== Xenopus tropicalis Cytoplasmic FMR1-interacting protein (cyfip1) ==

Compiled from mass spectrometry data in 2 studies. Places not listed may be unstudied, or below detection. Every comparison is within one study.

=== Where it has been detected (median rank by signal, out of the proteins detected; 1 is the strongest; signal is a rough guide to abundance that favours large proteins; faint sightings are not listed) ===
• back skin; rank 690 of 2100 (1 study)
• toe tip with claw; rank 940 of 2100 (1 study)
• toe tip; rank 1000 of 2300 (1 study)
• embryo; rank 970 of 1900 (1 study)

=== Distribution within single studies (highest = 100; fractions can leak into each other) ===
• back skin 100, toe tip with claw 58, toe tip 40

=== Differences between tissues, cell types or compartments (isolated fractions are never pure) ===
• Xenopus tropicalis; clawless outer toe tips vs back skin: 2.4x lower (n=3)